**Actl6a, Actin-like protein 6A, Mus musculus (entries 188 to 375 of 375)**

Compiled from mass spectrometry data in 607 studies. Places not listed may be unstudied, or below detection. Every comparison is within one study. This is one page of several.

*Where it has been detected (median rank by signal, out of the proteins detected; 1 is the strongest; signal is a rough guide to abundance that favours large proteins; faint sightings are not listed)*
immortalized bone marrow-derived macrophages	no. 1600 of 4800 (4 studies, 1100 to 2400)
MPC3 cells	no. 1200 of 2500 (1 study)
synovial fluid cells	no. 1300 of 3100 (1 study)
pancreatic islets	no. 1800 of 5900 (5 studies, 990 to 2200)
monocytic MDSCs	no. 1000 of 1900 (1 study)
colon enterocytes	no. 940 of 1500 (1 study)
alveolar macrophages	no. 1500 of 4000 (1 study)
Pfa1 embryonic fibroblasts	no. 1100 of 1900 (1 study)
gonadal adipose tissue	no. 2000 of 6400 (1 study)
forebrain excitatory neurons	no. 1700 of 4700 (1 study)
calvarial osteoblasts	no. 1700 of 4800 (1 study)
heart infarct border zone	no. 1300 of 2900 (1 study)
8-cell embryo	no. 1500 of 3900 (2 studies, 1200 to 1800)
late 1-cell embryo	no. 1800 of 5200 (2 studies, 1600 to 2000)
RIL-175 cells	no. 1100 of 1900 (1 study)
cardiomyocytes	no. 1900 of 5800 (2 studies, 1800 to 2000)
MII oocytes	no. 1800 of 5200 (3 studies, 1500 to 1900)
sciatic nerve	no. 2000 of 6400 (5 studies, 1400 to 2700)
blood myeloid cells	no. 2000 of 6000 (1 study)
dorsal root ganglion	no. 2400 of 8800 (2 studies, 2200 to 2700)
bone marrow-derived macrophages (Mus musculus with Mycobacterium avium)	no. 1200 of 2100 (1 study)
intestine	no. 2000 of 6000 (4 studies, 650 to 3100)
cecum	no. 1700 of 4200 (1 study)
activated CD4+ T cells	no. 1800 of 4600 (2 studies, 1300 to 2200)
oocytes	no. 1600 of 3600 (4 studies, 1400 to 1900)
lens	no. 1500 of 3100 (2 studies, 1400 to 1500)
late 2-cell embryo	no. 1900 of 5200 (2 studies, 1700 to 2200)
brain endothelial cells	no. 1800 of 4300 (5 studies, 1500 to 2300)
renal proximal tubule cells	no. 1200 of 2000 (1 study)
colon	no. 1600 of 3400 (11 studies, middle half 1400 to 1800)
cochlea	no. 1000 of 1500 (1 study)
skin fibroblasts	no. 2000 of 5400 (1 study)
pancreas	no. 2300 of 7400 (2 studies, 2000 to 2600)
skin	no. 1400 of 2700 (3 studies, 1300 to 1400)
aorta	no. 1900 of 4400 (3 studies, 1500 to 2800)
MIN6 cells	no. 2100 of 5600 (2 studies, 1600 to 2600)
diaphragm	no. 2200 of 6100 (1 study)
soleus muscle	no. 2000 of 4800 (5 studies, 1300 to 2300)
C2C12 myotubes	no. 1800 of 3800 (3 studies, 97 to 2300)
quadriceps muscle	no. 1900 of 4200 (2 studies, 1800 to 2000)
hepatocytes	no. 2400 of 6600 (3 studies, 1200 to 2500)
left ventricle	no. 2000 of 4900 (4 studies, 2000 to 2600)
right ventricle	no. 2000 of 4900 (3 studies, 1900 to 2100)
full-grown oocytes	no. 1400 of 2200 (1 study)
visceral adipose tissue	no. 2300 of 6300 (2 studies, 2000 to 2600)
superior mesenteric artery	no. 1400 of 2400 (1 study)
pericytes	no. 2100 of 5000 (1 study)
brown adipose tissue	no. 2200 of 5300 (6 studies, 1900 to 2500)
kidney (Mus musculus with Mouse kidney parvovirus)	no. 1400 of 2100 (1 study)
reprogrammed hepatocytes	no. 1800 of 3800 (1 study)
rectus femoris muscle	no. 1500 of 2700 (1 study)
skeletal muscle	no. 1900 of 3800 (8 studies, middle half 1700 to 2100)
heart left ventricle	no. 2100 of 5000 (3 studies, 1900 to 3100)
kidney	no. 2300 of 5700 (21 studies, middle half 2100 to 2600)
CT26 cells	no. 1400 of 2100 (1 study)
cortical neurons	no. 2400 of 6000 (5 studies, 1400 to 4800)
subcutaneous adipose tissue	no. 2400 of 6200 (2 studies, 2200 to 2700)
TtT/GF cells	no. 1400 of 2000 (1 study)
heart	no. 2100 of 4500 (23 studies, middle half 1700 to 2100)
left atrium	no. 2300 of 5300 (2 studies, 2200 to 2400)
oocytes and preimplantation embryos	no. 1600 of 2600 (1 study)
tibialis anterior muscle	no. 1700 of 3000 (1 study)
subcutaneous white adipose tissue	no. 2500 of 6100 (3 studies, 1900 to 2600)
right atrium	no. 2400 of 5500 (2 studies, 2300 to 2600)
lymph node fibroblastic reticular cells	no. 1700 of 2800 (1 study)
sublingual gland	no. 2100 of 3900 (1 study)
1-cell embryo	no. 1700 of 2500 (1 study)
liver	no. 2400 of 5300 (62 studies, middle half 2100 to 3000)
prostate	no. 1900 of 3100 (2 studies, 1800 to 1900)
epididymal white adipose tissue	no. 2600 of 6200 (3 studies, 2600 to 2700)
saliva	no. 1800 of 2700 (1 study)
muscle-tendon junction	no. 2000 of 3400 (1 study)
ileum	no. 2700 of 6100 (1 study)
liver sinusoidal endothelial cells	no. 2900 of 6500 (1 study)
muscle	no. 2100 of 3500 (1 study)
gastrocnemius muscle	no. 2300 of 4100 (3 studies, 1600 to 2400)
submandibular gland	no. 2300 of 3900 (1 study)
forebrain	no. 3200 of 7600 (1 study)
cerebellum	no. 2900 of 6000 (5 studies, 250 to 4300)
distal colon	no. 2900 of 6000 (1 study)
GT1-7 cells	no. 2300 of 3700 (1 study)
bone marrow-derived dendritic cells	no. 2200 of 3200 (1 study)
bone marrow inflammatory monocytes	no. 3100 of 6700 (1 study)
dentate gyrus granule cell layer	no. 2300 of 3700 (1 study)
proximal colon	no. 3000 of 5900 (1 study)
gastric epithelial cells	no. 2600 of 4400 (1 study)
colon (Mus musculus with Citrobacter rodentium)	no. 2700 of 4700 (1 study)
circle of Willis	no. 2500 of 4000 (1 study)
kidney tubules	no. 3100 of 6100 (2 studies, 3000 to 3100)
tendon	no. 2400 of 3600 (1 study)
hippocampal neurons	no. 3500 of 7300 (2 studies, 2800 to 4200)
cortex	no. 3400 of 6700 (1 study)
cerebral cortex	no. 3500 of 6800 (5 studies, 1300 to 4900)
cortico-hippocampal neurons	no. 2800 of 4000 (1 study)
primary hepatocytes	no. 3200 of 4900 (2 studies, 3000 to 3400)
brain	no. 4000 of 6900 (15 studies, middle half 2900 to 4900)
midbrain	no. 3500 of 5100 (1 study)
nucleus accumbens	no. 3700 of 5400 (1 study)
hippocampus	no. 4300 of 6800 (9 studies, middle half 2700 to 4500)
striatum	no. 4600 of 7800 (3 studies, 3200 to 4800)
spinal cord	no. 4300 of 6900 (1 study)
primary neurons	no. 5500 of 9200 (1 study)

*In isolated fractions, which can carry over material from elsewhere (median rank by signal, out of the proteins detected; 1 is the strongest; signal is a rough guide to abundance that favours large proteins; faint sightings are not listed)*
embryonic fibroblasts, chromatin gradient fraction 2	no. 69 of 1900 (1 study)
C2C12 cells, nucleus	no. 240 of 5800 (1 study)
embryonic stem cells, nuclear extract	no. 190 of 3200 (2 studies, 160 to 220)
embryonic stem cells, mitotic chromosomes	no. 240 of 3100 (1 study)
stem cells, chromatin	no. 300 of 4300 (1 study)
early differentiated embryonic stem cells, chromatin	no. 310 of 4200 (1 study)
pluripotent stem cells, chromatin	no. 400 of 5600 (1 study)
pachytene/diplotene/diakinesis spermatocytes, chromatin	no. 250 of 2000 (1 study)
liver, nucleus	no. 290 of 2800 (1 study)
liver, pericentric heterochromatin	no. 270 of 2100 (1 study)
dental epithelium, nucleus	no. 280 of 2000 (1 study)
embryonic stem cells, nucleus	no. 420 of 4200 (3 studies, 320 to 430)
forebrain excitatory neurons, nucleus	no. 300 of 2100 (1 study)
embryonic stem cells, chromatin	no. 390 of 3500 (5 studies, 190 to 810)
epiblast stem cells, chromatin	no. 450 of 4000 (1 study)
T-cell blasts, exosomes	no. 430 of 3100 (1 study)
pancreas, soluble fraction	no. 500 of 4000 (1 study)
brain endothelial cells, extracellular vesicles	no. 560 of 4900 (1 study)
retina outer nuclear layer, outer nuclear layer	no. 470 of 3200 (1 study)
embryonic stem cells, cytosol	no. 480 of 3300 (1 study)
bone marrow, cytoplasm	no. 910 of 7300 (1 study)
brain, nucleus	no. 610 of 3100 (1 study)
brain, pericentric heterochromatin	no. 610 of 2800 (1 study)
cancer-associated fibroblasts, culture medium	no. 700 of 3400 (1 study)
neocortex, 80S ribosomes	no. 580 of 2200 (1 study)
SCLC cells, extracellular vesicles	no. 650 of 2300 (1 study)
E0771 LM2 cells, plasma membrane	no. 840 of 3300 (1 study)
bone marrow neutrophils, neutrophil extracellular traps	no. 1000 of 4600 (1 study)
bone marrow neutrophils, neutrophil extracellular traps (Mus musculus with SFTS virus)	no. 980 of 4200 (1 study)
small intestinal epithelial cells, cytosol	no. 1300 of 4900 (1 study)
brain microvessels, microvascular fragments	no. 1800 of 9100 (1 study)
bone marrow, membranes	no. 1800 of 8500 (1 study)
lung, nuclear extract	no. 1700 of 7400 (1 study)
gonadal white adipocytes, culture medium	no. 2000 of 6900 (1 study)

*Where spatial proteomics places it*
nucleus	liver, RAW264.7 cells
nucleus, including nuclear pore complex	cortical neurons

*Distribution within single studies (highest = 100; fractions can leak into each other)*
kidney 100, liver 75, brain 54
thymus 100, spleen 83
blastocyst 100, morula 72, MII oocytes 53, 8-cell embryo 53, down to late 2-cell embryo 44
microglia 100, cultured microglia 33, BV-2 cells 22
cerebellum 100, cerebral cortex 43, hippocampus 38
bone marrow 100, spleen 93, small intestine 80, large intestine 78, down to brain 21
dorsal spinal cord 100, paw skin 52, sciatic nerve 50, dorsal root ganglion 44
fractions of neural stem cells: nucleus 100, cytosol 24, whole 20
fractions of 4T1 cells: small extracellular vesicles 100, large extracellular vesicles 60, blebbisomes 47, 2800 g pellet 45, down to motile vesicles 20

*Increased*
blastocyst vs full-grown oocyte, in blastocysts from C57BL/6J female x PWK/PhJ male mice, cultured in vitro from 8-cell embryos vs full-grown oocytes of C57BL/6J female mice: 1.9× (n=2)
lysolecithin lesion at 7 dpi vs no injection, in corpus callosum of mice: 1.6× (n=4)
lysolecithin lesion at 14 dpi vs no injection, in corpus callosum of mice: 1.6× (n=5)
8 weeks high-fat diet vs 8 weeks regular chow, in epididymal visceral white adipose tissue of mice: 3.4× (n=5)
4 weeks high-fat diet then 4 weeks chow vs 8 weeks regular chow, in epididymal visceral white adipose tissue of mice: 3× (n=5)
medium from Atg7 knockout adipocytes vs medium from wild type adipocytes, both on high-fat diet, in medium conditioned for 24 h by gonadal white adipose tissue adipocytes from high-fat-diet-fed mice: 1.8× (n=4)
unilateral ureteral obstruction vs sham operation, in kidney of adult mice: 3.7× (n=5)
hepatocyte-specific Atg7 knockout vs control, in cytoplasmic fraction of livers from 3-month-old C57BL/6 mice: 1.9×
24 h 2D culture of primary hepatocytes vs whole liver, in primary hepatocytes isolated from liver of adult male C57BL/6NTac mice and 2D-cultured vs liver of adult male C57BL/6NTac mice: 2× (n=8)
smooth muscle-specific LRP1 knockout vs wild type, in superior mesenteric artery of 14-week-old mice: 1.6× (n=4)

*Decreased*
activated vs naive, in primary B cells from mouse lymph nodes: 1.7× (n=3)
anti-CD40 + IL-4 (40 h) vs naive, in B cells purified from lymph nodes of adult C57BL/6 mice: 1.7× (n=3)
anti-IgM + anti-CD40 (40 h) vs naive, in B cells purified from lymph nodes of adult C57BL/6 mice: 1.5× (n=3)
anti-IgM + anti-CD40 + IL-4 (40 h) vs naive, in B cells purified from lymph nodes of adult C57BL/6 mice: 1.7× (n=3)
anti-IgM + IL-4 (40 h) vs naive, in B cells purified from lymph nodes of adult C57BL/6 mice: 1.9× (n=3)
4 weeks vs 1 week of age, in brain of C57BL/6J mice: 1.7× (n=9)
CD3/CD28 stimulation for 48 h vs not stimulated, Foxk1 knockout, in CD8+ T cells from wild-type mice: 1.6× (n=4)
day 4 neutrophils vs day 0 progenitors, control cells, in neutrophils differentiated from mouse Hoxb8 cells for 4 days vs mouse Hoxb8 cell-derived progenitors, before differentiation: 1.7× (n=3)
Pam3CSK4 priming then transfected Kdo2-lipid A vs untreated, in immortalized bone-marrow-derived macrophages from mice: 2× (n=3)
high-fat diet-induced obesity vs chow-fed control, in inguinal white adipose tissue of adult male C57BL/6J mice: 1.8× (n=5)
4 weeks vs 1 week of age, in kidney of C57BL/6J mice: 2× (n=10)
P0 vs E17, in neocortex lysate of CD-1 mice: 1.6× (n=3)
valinomycin vs vehicle, in mouse NIH-3T3 fibroblasts: 2.1× (n=3)
valinomycin with oleic acid vs valinomycin alone, in mouse NIH-3T3 fibroblasts: quantified only in Valinomycin (n=3)
ERK inhibitor (24 h) vs DMSO, in primary myoblasts isolated from mouse gastrocnemius muscle and expanded in culture: 1.7× (n=3)
Ypel5 conditional knockout vs wild type, in sorted blood reticulocytes of mice: 1.4× (n=3)
zygotene vs leptotene spermatocytes, in sorted male germ cells from mouse testis: 1.5× (n=3)
high-fat diet vs control diet, in subcutaneous white adipose tissue of adult male C57BL/6 mice: 1.9× (n=6)

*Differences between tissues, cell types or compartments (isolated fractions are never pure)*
MoVes vs small EVs, in extracellular vesicles from mouse 4T1 breast cancer cells: 4.5× lower (n=3)
MoVes vs large EVs, in extracellular vesicles from mouse 4T1 breast cancer cells: 3.5× lower (n=3)
brain capillary fraction vs whole brain lysate, in Mus musculus: 6.8× higher (n=4)
isolated brain endothelial cells vs full brain tissue, in Mus musculus: 7.9× higher (n=4)
GFP-positive interneurons vs GFP-negative cells, both sham, in Mus musculus: 1.7× higher (n=6)
dorsal spinal cord vs dorsal root ganglia, in Mus musculus: 2.2× higher (n=6)
kidney vs brain, in Mus musculus: 1.8× higher (n=2)
liver vs brain, in Mus musculus: 1.4× higher (n=2)
lung vs liver, ZT10, in Mus musculus nuclear extract: 2.1× higher (n=3)
nucleus vs whole cell input, in mouse neural stem cells: 4.9× higher (n=4)
nucleus vs cytosol, in mouse neural stem cells: 4.1× higher (n=4)
outer nuclear layer vs photoreceptor segments, in control mice, in Mus musculus: 4.3× higher (n=6)
exosomes vs parental cell lysate, in Mus musculus T-cell blasts: 6.1× higher (n=3)